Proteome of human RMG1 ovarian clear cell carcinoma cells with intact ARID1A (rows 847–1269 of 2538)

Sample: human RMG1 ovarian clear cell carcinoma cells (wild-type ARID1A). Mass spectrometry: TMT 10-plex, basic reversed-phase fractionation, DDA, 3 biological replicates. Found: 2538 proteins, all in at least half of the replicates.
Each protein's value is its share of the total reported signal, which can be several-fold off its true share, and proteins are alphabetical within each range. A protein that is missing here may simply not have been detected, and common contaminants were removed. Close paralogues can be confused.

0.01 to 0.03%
  AAAS – Aladin
  AACS – Acetoacetyl-CoA synthetase
  AARS2 – Alanine--tRNA ligase, mitochondrial
  ABCD3 – ATP-binding cassette sub-family D member 3
  ABCF1 – ATP-binding cassette sub-family F member 1
  ABHD12 – Lysophosphatidylserine lipase ABHD12
  ABHD16A – Phosphatidylserine lipase ABHD16A
  ACTL6A – Actin-like protein 6A
  ADAM10 – Disintegrin and metalloproteinase domain-containing protein 10
  ADAR – Double-stranded RNA-specific adenosine deaminase
  ADRM1 – Proteasomal ubiquitin receptor ADRM1
  ADSS2 – Adenylosuccinate synthetase isozyme 2
  AFG3L2 – Mitochondrial inner membrane m-AAA protease component AFG3L2
  AIMP2 – Aminoacyl tRNA synthase complex-interacting multifunctional protein 2
  AK3 – GTP:AMP phosphotransferase AK3, mitochondrial
  AKAP1 – A-kinase anchor protein 1, mitochondrial
  AKR1C3/AKR1C1/AKR1C2/… – Aldo-keto reductase family 1 member C3
  AKR7A2 – Aflatoxin B1 aldehyde reductase member 2
  ALCAM – CD166 antigen
  ALDH4A1 – Delta-1-pyrroline-5-carboxylate dehydrogenase, mitochondrial
  ANKLE2 – Ankyrin repeat and LEM domain-containing protein 2
  ANP32B – Acidic leucine-rich nuclear phosphoprotein 32 family member B
  AP2A2 – AP-2 complex subunit alpha-2
  APEX1 – DNA repair nuclease/redox regulator APEX1
  ARF1/ARF3 – ADP-ribosylation factor 1
  ARPC1B – Actin-related protein 2/3 complex subunit 1B
  ARPC3 – Actin-related protein 2/3 complex subunit 3
  ASAH1 – Acid ceramidase
  ASRGL1 – Isoaspartyl peptidase/L-asparaginase
  ATL2 – Atlastin-2
  ATP13A1 – Endoplasmic reticulum transmembrane helix translocase
  ATP2C1 – Calcium-transporting ATPase type 2C member 1
  ATP5F1EP2/ATP5F1E – ATP synthase subunit epsilon-like protein, mitochondrial
  ATP5PB – ATP synthase peripheral stalk subunit b, mitochondrial
  ATP5PF – ATP synthase peripheral stalk subunit F6, mitochondrial
  ATP6V0A1 – V-type proton ATPase 116 kDa subunit a 1
  ATP6V0D1 – V-type proton ATPase subunit d 1
  ATP6V1C1 – V-type proton ATPase subunit C 1
  ATXN2L – Ataxin-2-like protein
  AUP1 – Lipid droplet-regulating VLDL assembly factor AUP1
  BAG2 – BAG family molecular chaperone regulator 2
  BAG6 – Large proline-rich protein BAG6
  BAX – Apoptosis regulator BAX
  BAZ1B – Tyrosine-protein kinase BAZ1B
  BCAM – Basal cell adhesion molecule
  BCAT2 – Branched-chain-amino-acid aminotransferase, mitochondrial
  BDH1 – D-beta-hydroxybutyrate dehydrogenase, mitochondrial
  BOP1 – Ribosome biogenesis protein BOP1
  BRI3BP/ARHGEF17 – BRI3-binding protein
  BTF3 – Transcription factor BTF3
  CACYBP – Calcyclin-binding protein
  CAPNS1/CAPNS2 – Calpain small subunit 1
  CARS2 – Probable cysteine--tRNA ligase, mitochondrial
  CBR1 – Carbonyl reductase [NADPH] 1
  CC2D1A – Coiled-coil and C2 domain-containing protein 1A
  CCDC124 – Coiled-coil domain-containing protein 124
  CCDC22 – Coiled-coil domain-containing protein 22
  CCDC47 – PAT complex subunit CCDC47
  CCDC59 – Thyroid transcription factor 1-associated protein 26
  CDC42 – Cell division control protein 42 homolog
  CDC5L – Cell division cycle 5-like protein
  CDC73 – Parafibromin
  CDCP1 – CUB domain-containing protein 1
  CDH1 – Cadherin-1
  CDKAL1 – Threonylcarbamoyladenosine tRNA methylthiotransferase
  CDKN2AIP – CDKN2A-interacting protein
  CHD4 – Chromodomain-helicase-DNA-binding protein 4
  CHID1 – Chitinase domain-containing protein 1
  CHMP1A – Charged multivesicular body protein 1a
  CLINT1 – Clathrin interactor 1
  CLIP1 – CAP-Gly domain-containing linker protein 1
  CLPP – ATP-dependent Clp protease proteolytic subunit, mitochondrial
  CLPX – ATP-dependent clpX-like chaperone, mitochondrial
  CMPK1 – UMP-CMP kinase
  COA3 – Cytochrome c oxidase assembly factor 3 homolog, mitochondrial
  COA7 – Cytochrome c oxidase assembly factor 7
  COLGALT1 – Procollagen galactosyltransferase 1
  COPS4 – COP9 signalosome complex subunit 4
  COPS5 – COP9 signalosome complex subunit 5
  CORO1B – Coronin-1B
  COX6B1 – Cytochrome c oxidase subunit 6B1
  CPSF1 – Cleavage and polyadenylation specificity factor subunit 1
  CPSF6 – Cleavage and polyadenylation specificity factor subunit 6
  CPT1A – Carnitine O-palmitoyltransferase 1, liver isoform
  CPVL – Probable serine carboxypeptidase CPVL
  CSNK2A3/CSNK2A1 – Casein kinase II subunit alpha 3
  CSTF1 – Cleavage stimulation factor subunit 1
  CSTF3 – Cleavage stimulation factor subunit 3
  CTPS1 – CTP synthase 1
  CTSB – Cathepsin B
  CYFIP1 – Cytoplasmic FMR1-interacting protein 1
  DAGLB – Diacylglycerol lipase-beta
  DCDC2 – Doublecortin domain-containing protein 2
  DCTN1 – Dynactin subunit 1
  DCXR – L-xylulose reductase
  DDAH1 – N(G),N(G)-dimethylarginine dimethylaminohydrolase 1
  DDX24 – ATP-dependent RNA helicase DDX24
  DDX50 – ATP-dependent RNA helicase DDX50
  DEK – Protein DEK
  DHCR7 – 7-dehydrocholesterol reductase
  DHX16 – Pre-mRNA-splicing factor ATP-dependent RNA helicase DHX16
  DIAPH1 – Protein diaphanous homolog 1
  DIP2B – Disco-interacting protein 2 homolog B
  DIS3 – Exosome complex exonuclease RRP44
  DNAJA2 – DnaJ homolog subfamily A member 2
  DNAJA3 – DnaJ homolog subfamily A member 3, mitochondrial
  DNAJC10 – DnaJ homolog subfamily C member 10
  DNAJC11 – DnaJ homolog subfamily C member 11
  DNAJC3 – DnaJ homolog subfamily C member 3
  DNASE2 – Deoxyribonuclease-2-alpha
  DNTTIP2 – Deoxynucleotidyltransferase terminal-interacting protein 2
  DPP3 – Dipeptidyl peptidase 3
  DPYSL2 – Dihydropyrimidinase-related protein 2
  DRG1 – Developmentally-regulated GTP-binding protein 1
  DTYMK – Thymidylate kinase
  DUT – Deoxyuridine 5'-triphosphate nucleotidohydrolase, mitochondrial
  DYNC1I2 – Cytoplasmic dynein 1 intermediate chain 2
  EBNA1BP2 – Probable rRNA-processing protein EBP2
  ECE1 – Endothelin-converting enzyme 1
  ECHDC1 – Ethylmalonyl-CoA decarboxylase
  ECI1 – Enoyl-CoA delta isomerase 1, mitochondrial
  EEF1E1 – Eukaryotic translation elongation factor 1 epsilon-1
  EFHD2 – EF-hand domain-containing protein D2
  EHD1 – EH domain-containing protein 1
  EIF2A – Eukaryotic translation initiation factor 2A
  EIF2B4 – Translation initiation factor eIF2B subunit delta
  EIF3B – Eukaryotic translation initiation factor 3 subunit B
  EIF3F – Eukaryotic translation initiation factor 3 subunit F
  EIF3H – Eukaryotic translation initiation factor 3 subunit H
  EIF3K – Eukaryotic translation initiation factor 3 subunit K
  EIF3L – Eukaryotic translation initiation factor 3 subunit L
  EIF4A2 – Eukaryotic initiation factor 4A-II
  EIF4G2 – Eukaryotic translation initiation factor 4 gamma 2
  EIF4H – Eukaryotic translation initiation factor 4H
  EMC2 – ER membrane protein complex subunit 2
  EMC6 – ER membrane protein complex subunit 6
  EMG1 – Ribosomal RNA small subunit methyltransferase NEP1
  EML2 – Echinoderm microtubule-associated protein-like 2
  EML4 – Echinoderm microtubule-associated protein-like 4
  EPHA2 – Ephrin type-A receptor 2
  EPHX1 – Epoxide hydrolase 1
  EPS8L1 – Epidermal growth factor receptor kinase substrate 8-like protein 1
  ERH – Enhancer of rudimentary homolog
  ERLIN1 – Erlin-1
  ERLIN2 – Erlin-2
  ETF1 – Eukaryotic peptide chain release factor subunit 1
  ETFA – Electron transfer flavoprotein subunit alpha, mitochondrial
  ETFB – Electron transfer flavoprotein subunit beta
  EXOSC6 – Exosome complex component MTR3
  FABP5 – Fatty acid-binding protein 5
  FDXR – NADPH:adrenodoxin oxidoreductase, mitochondrial
  FHL2 – Four and a half LIM domains protein 2
  FKBP1A – Peptidyl-prolyl cis-trans isomerase FKBP1A
  FKBP9 – Peptidyl-prolyl cis-trans isomerase FKBP9
  FLOT2 – Flotillin-2
  FN3KRP – Ketosamine-3-kinase
  FUBP3 – Far upstream element-binding protein 3
  G3BP1 – Ras GTPase-activating protein-binding protein 1
  GALNT11 – Polypeptide N-acetylgalactosaminyltransferase 11
  GBA1 – Lysosomal acid glucosylceramidase
  GEMIN4 – Gem-associated protein 4
  GET3 – ATPase GET3
  GFM1 – Elongation factor G, mitochondrial
  GGT3P/GGT2P/GGT1 – Putative glutathione hydrolase 3 proenzyme
  GHITM – Growth hormone-inducible transmembrane protein
  GLRX3 – Glutaredoxin-3
  GNAI3 – Guanine nucleotide-binding protein G(i) subunit alpha-3
  GNB1 – Guanine nucleotide-binding protein G(I)/G(S)/G(T) subunit beta-1
  GNG5 – Guanine nucleotide-binding protein G(I)/G(S)/G(O) subunit gamma-5
  GNL3 – Guanine nucleotide-binding protein-like 3
  GPX1 – Glutathione peroxidase 1
  GRN – Progranulin
  GRSF1 – G-rich sequence factor 1
  GTF3C1 – General transcription factor 3C polypeptide 1
  GTF3C5 – General transcription factor 3C polypeptide 5
  H1-0 – Histone H1.0
  H1-2 – Histone H1.2
  HEXA – Beta-hexosaminidase subunit alpha
  HEXB – Beta-hexosaminidase subunit beta
  HINT1 – Adenosine 5'-monophosphoramidase HINT1
  HMGB2 – High mobility group protein B2
  HMGN1 – Non-histone chromosomal protein HMG-14
  HNRNPD – Heterogeneous nuclear ribonucleoprotein D0
  HSDL2 – Hydroxysteroid dehydrogenase-like protein 2
  IGF2R – Cation-independent mannose-6-phosphate receptor
  IPO5 – Importin-5
  IPO9 – Importin-9
  ITGA2 – Integrin alpha-2
  ITGA5 – Integrin alpha-5
  IVNS1ABP – Influenza virus NS1A-binding protein
  JUP – Junction plakoglobin
  KARS1 – Lysine--tRNA ligase
  KPNA6 – Importin subunit alpha-7
  L1CAM – Neural cell adhesion molecule L1
  L2HGDH – L-2-hydroxyglutarate dehydrogenase, mitochondrial
  LAD1 – Ladinin-1
  LAMA5 – Laminin subunit alpha-5
  LAMP2 – Lysosome-associated membrane glycoprotein 2
  LARS1 – Leucine--tRNA ligase, cytoplasmic
  LARS2 – Leucine--tRNA ligase, mitochondrial
  LRRC40 – Leucine-rich repeat-containing protein 40
  LRRC47 – Leucine-rich repeat-containing protein 47
  LRRFIP1 – Leucine-rich repeat flightless-interacting protein 1
  LSR – Lipolysis-stimulated lipoprotein receptor
  LYPLA1 – Acyl-protein thioesterase 1
  LYPLA2 – Acyl-protein thioesterase 2
  MAD1L1 – Mitotic spindle assembly checkpoint protein MAD1
  MAD2L1 – Mitotic spindle assembly checkpoint protein MAD2A
  MAGED2 – Melanoma-associated antigen D2
  MAL2 – Protein MAL2
  MAPK3 – Mitogen-activated protein kinase 3
  MAT2B – Methionine adenosyltransferase 2 subunit beta
  MCAT – Malonyl-CoA-acyl carrier protein transacylase, mitochondrial
  MCM5 – DNA replication licensing factor MCM5
  ME1 – NADP-dependent malic enzyme
  ME2 – NAD-dependent malic enzyme, mitochondrial
  MESD – LRP chaperone MESD
  MFSD10 – Major facilitator superfamily domain-containing protein 10
  MLEC – Malectin
  MMS19 – MMS19 nucleotide excision repair protein homolog
  MPST – 3-mercaptopyruvate sulfurtransferase
  MRPL12 – Large ribosomal subunit protein bL12m
  MRPL43 – Large ribosomal subunit protein mL43
  MRPS2 – Small ribosomal subunit protein uS2m
  MRPS23 – Small ribosomal subunit protein mS23
  MRPS28 – Small ribosomal subunit protein bS1m
  MRPS5 – Small ribosomal subunit protein uS5m
  MRPS9 – Small ribosomal subunit protein uS9m
  MSH2 – DNA mismatch repair protein Msh2
  MTA2 – Metastasis-associated protein MTA2
  MTCH1 – Mitochondrial carrier homolog 1
  MTHFD1L – Monofunctional C1-tetrahydrofolate synthase, mitochondrial
  MTIF2 – Translation initiation factor IF-2, mitochondrial
  MTREX – Exosome RNA helicase MTR4
  MYG1 – MYG1 exonuclease
  MYO6 – Unconventional myosin-VI
  NAGK – N-acetyl-D-glucosamine kinase
  NANS – N-acetylneuraminate-9-phosphate synthase
  NCEH1 – Neutral cholesterol ester hydrolase 1
  NDUFA2 – NADH dehydrogenase [ubiquinone] 1 alpha subcomplex subunit 2
  NDUFS1 – NADH-ubiquinone oxidoreductase 75 kDa subunit, mitochondrial
  NGDN – Neuroguidin
  NIBAN2 – Protein Niban 2
  NIT2 – Omega-amidase NIT2
  NOL11 – Nucleolar protein 11
  NOP10 – H/ACA ribonucleoprotein complex subunit 3
  NOP58 – Nucleolar protein 58
  NSDHL – Sterol-4-alpha-carboxylate 3-dehydrogenase, decarboxylating
  NSFL1C – NSFL1 cofactor p47
  NSUN2 – RNA cytosine C(5)-methyltransferase NSUN2
  NUDT21 – Cleavage and polyadenylation specificity factor subunit 5
  NUP153 – Nuclear pore complex protein Nup153
  NUP155 – Nuclear pore complex protein Nup155
  NUP205 – Nuclear pore complex protein Nup205
  NUP35 – Nucleoporin NUP35
  NUP50 – Nuclear pore complex protein Nup50
  OAT – Ornithine aminotransferase, mitochondrial
  OSBPL10 – Oxysterol-binding protein-related protein 10
  OTUB1 – Ubiquitin thioesterase OTUB1
  OXCT1 – Succinyl-CoA:3-ketoacid coenzyme A transferase 1, mitochondrial
  PABPC4 – Polyadenylate-binding protein 4
  PACSIN2 – Protein kinase C and casein kinase substrate in neurons protein 2
  PAX8 – Paired box protein Pax-8
  PDAP1 – 28 kDa heat- and acid-stable phosphoprotein
  PDHX – Pyruvate dehydrogenase protein X component, mitochondrial
  PDLIM1 – PDZ and LIM domain protein 1
  PFDN1 – Prefoldin subunit 1
  PFN1 – Profilin-1
  PGP – Glycerol-3-phosphate phosphatase
  PI4K2A – Phosphatidylinositol 4-kinase type 2-alpha
  PLAA – Phospholipase A-2-activating protein
  PLXNB2 – Plexin-B2
  PMPCA – Mitochondrial-processing peptidase subunit alpha
  POLR2B – DNA-directed RNA polymerase II subunit RPB2
  POLR2E – DNA-directed RNA polymerases I, II, and III subunit RPABC1
  PPIF – Peptidyl-prolyl cis-trans isomerase F, mitochondrial
  PPIL1 – Peptidyl-prolyl cis-trans isomerase-like 1
  PPP1CA – Serine/threonine-protein phosphatase PP1-alpha catalytic subunit
  PPP1R13L – RelA-associated inhibitor
  PPP2CA/PPP2CB – Serine/threonine-protein phosphatase 2A catalytic subunit alpha isoform
  PRODH – Proline dehydrogenase 1, mitochondrial
  PRPF19 – Pre-mRNA-processing factor 19
  PRPF3 – U4/U6 small nuclear ribonucleoprotein Prp3
  PRPF40A – Pre-mRNA-processing factor 40 homolog A
  PRRC2C – Protein PRRC2C
  PSMA7/PSMA8 – Proteasome subunit alpha type-7
  PSMB4 – Proteasome subunit beta type-4
  PSMD14 – 26S proteasome non-ATPase regulatory subunit 14
  PSMD6 – 26S proteasome non-ATPase regulatory subunit 6
  PSMD7 – 26S proteasome non-ATPase regulatory subunit 7
  PSME2 – Proteasome activator complex subunit 2
  PSPH – Phosphoserine phosphatase
  PTGES2 – Prostaglandin E synthase 2
  PVR – Poliovirus receptor
  PYCR2 – Pyrroline-5-carboxylate reductase 2
  QARS1 – Glutamine--tRNA ligase
  QDPR – Dihydropteridine reductase
  RAB18 – Ras-related protein Rab-18
  RAD23B – UV excision repair protein RAD23 homolog B
  RARS1 – Arginine--tRNA ligase, cytoplasmic
  RBCK1 – RanBP-type and C3HC4-type zinc finger-containing protein 1
  RBM39 – RNA-binding protein 39
  RBM4/RBM4B – RNA-binding protein 4
  RBM47 – RNA-binding protein 47
  RBPMS – RNA-binding protein with multiple splicing
  RDH10 – Retinol dehydrogenase 10
  RDH11 – Retinol dehydrogenase 11
  RHEB – GTP-binding protein Rheb
  RMDN3 – Regulator of microtubule dynamics protein 3
  RNPS1 – RNA-binding protein with serine-rich domain 1
  RPAP3 – RNA polymerase II-associated protein 3
  RPL29 – Large ribosomal subunit protein eL29
  RPL37A – Large ribosomal subunit protein eL43
  RPS20 – Small ribosomal subunit protein uS10
  RPS23 – Small ribosomal subunit protein uS12
  RRAS2 – Ras-related protein R-Ras2
  RRP1 – Ribosomal RNA processing protein 1 homolog A
  RRP1B – Ribosomal RNA processing protein 1 homolog B
  RTRAF – RNA transcription, translation and transport factor protein
  RUVBL1 – RuvB-like 1
  S100A10 – Protein S100-A10
  SAFB – Scaffold attachment factor B1
  SARS2 – Serine--tRNA ligase, mitochondrial
  SART1 – U4/U6.U5 tri-snRNP-associated protein 1
  SART3 – Spliceosome associated factor 3, U4/U6 recycling protein
  SCRIB – Protein scribble homolog
  SDHB – Succinate dehydrogenase [ubiquinone] iron-sulfur subunit, mitochondrial
  SEC13 – Protein SEC13 homolog
  SEC16A – Protein transport protein Sec16A
  SEC24C – Protein transport protein Sec24C
  SEC31A – Protein transport protein Sec31A
  SERPINH1 – Serpin H1
  SET/SETSIP – Protein SET
  SF3B2 – Splicing factor 3B subunit 2
  SGTA – Small glutamine-rich tetratricopeptide repeat-containing protein alpha
  SKIC8 – Superkiller complex protein 8
  SKP1 – S-phase kinase-associated protein 1
  SLC25A10 – Mitochondrial dicarboxylate carrier
  SLC25A11 – Mitochondrial 2-oxoglutarate/malate carrier protein
  SLC25A22/SLC25A18 – Mitochondrial glutamate carrier 1
  SLC25A30 – Kidney mitochondrial carrier protein 1
  SLC25A6 – ADP/ATP translocase 3
  SLC27A4 – Long-chain fatty acid transport protein 4
  SLC35B2 – Adenosine 3'-phospho 5'-phosphosulfate transporter 1
  SLK – STE20-like serine/threonine-protein kinase
  SMARCA5 – SWI/SNF-related matrix-associated actin-dependent regulator of chromatin subfamily A member 5
  SMC1A – Structural maintenance of chromosomes protein 1A
  SMC3 – Structural maintenance of chromosomes protein 3
  SNRPF – Small nuclear ribonucleoprotein F
  SNX3 – Sorting nexin-3
  SON – Protein SON
  SPCS3 – Signal peptidase complex subunit 3
  SPINT2 – Kunitz-type protease inhibitor 2
  SRP54 – Signal recognition particle subunit SRP54
  SRP72 – Signal recognition particle subunit SRP72
  SRP9 – Signal recognition particle 9 kDa protein
  SRPRB – Signal recognition particle receptor subunit beta
  SRRT – Serrate RNA effector molecule homolog
  SRSF2/SRSF8 – Serine/arginine-rich splicing factor 2
  SSR1 – Translocon-associated protein subunit alpha
  ST13/ST13P4/ST13P5 – Hsc70-interacting protein
  STIM1 – Stromal interaction molecule 1
  STX7 – Syntaxin-7
  SUMO1/SUMO1P1 – Small ubiquitin-related modifier 1
  SUMO2/SUMO4/SUMO3 – Small ubiquitin-related modifier 2
  SYMPK – Symplekin
  SYNCRIP – Heterogeneous nuclear ribonucleoprotein Q
  SYNE2 – Nesprin-2
  TAPBP – Tapasin
  TBCE – Tubulin-specific chaperone E
  TBL1XR1 – F-box-like/WD repeat-containing protein TBL1XR1
  TBRG4 – FAST kinase domain-containing protein 4
  TCERG1 – Transcription elongation regulator 1
  THBS1 – Thrombospondin-1
  TIMM44 – Mitochondrial import inner membrane translocase subunit TIM44
  TIMM8A – Mitochondrial import inner membrane translocase subunit Tim8 A
  TIMM9 – Mitochondrial import inner membrane translocase subunit Tim9
  TLN2 – Talin-2
  TMEM109 – Voltage-gated monoatomic cation channel TMEM109
  TMEM43 – Transmembrane protein 43
  TMUB1 – Transmembrane and ubiquitin-like domain-containing protein 1
  TNFAIP2 – Tumor necrosis factor alpha-induced protein 2
  TOMM20 – Mitochondrial import receptor subunit TOM20 homolog
  TOR1AIP2 – Torsin-1A-interacting protein 2
  TPM3 – Tropomyosin alpha-3 chain
  TRIM25 – E3 ubiquitin/ISG15 ligase TRIM25
  TRNT1 – CCA tRNA nucleotidyltransferase 1, mitochondrial
  TSN – Translin
  TSTD1 – Thiosulfate:glutathione sulfurtransferase
  TTC1 – Tetratricopeptide repeat protein 1
  U2SURP – U2 snRNP-associated SURP motif-containing protein
  UBA6 – Ubiquitin-like modifier-activating enzyme 6
  UBAP2L – Ubiquitin-associated protein 2-like
  UBE2I – SUMO-conjugating enzyme UBC9
  UBE2Z – Ubiquitin-conjugating enzyme E2 Z
  UFD1 – Ubiquitin recognition factor in ER-associated degradation protein 1
  UMPS – Uridine 5'-monophosphate synthase
  UNC45A – Protein unc-45 homolog A
  USP39 – Ubiquitin carboxyl-terminal hydrolase 39
  USP5 – Ubiquitin carboxyl-terminal hydrolase 5
  UTP14A/UTP14C – U3 small nucleolar RNA-associated protein 14 homolog A
  UTP4 – U3 small nucleolar RNA-associated protein 4 homolog
  VBP1 – Prefoldin subunit 3
  VPS25 – Vacuolar protein-sorting-associated protein 25
  VPS36 – Vacuolar protein-sorting-associated protein 36
  VTA1 – Vacuolar protein sorting-associated protein VTA1 homolog
  WBP11 – WW domain-binding protein 11
  WDR3 – WD repeat-containing protein 3
  WDR33 – pre-mRNA 3' end processing protein WDR33
  WDR77 – Methylosome protein WDR77
  WIPF2 – WAS/WASL-interacting protein family member 2
  XPO1 – Exportin-1
  YBX1 – Y-box-binding protein 1
  YIPF4 – Protein YIPF4
  YLPM1 – YLP motif-containing protein 1
  YWHAG – 14-3-3 protein gamma
  YWHAH – 14-3-3 protein eta
  YWHAQ – 14-3-3 protein theta
  ZC3HAV1 – Zinc finger CCCH-type antiviral protein 1
  ZCCHC8 – Zinc finger CCHC domain-containing protein 8
  ZFR – Zinc finger RNA-binding protein
  ZNF638 – Zinc finger protein 638
  ZRANB2 – Zinc finger Ran-binding domain-containing protein 2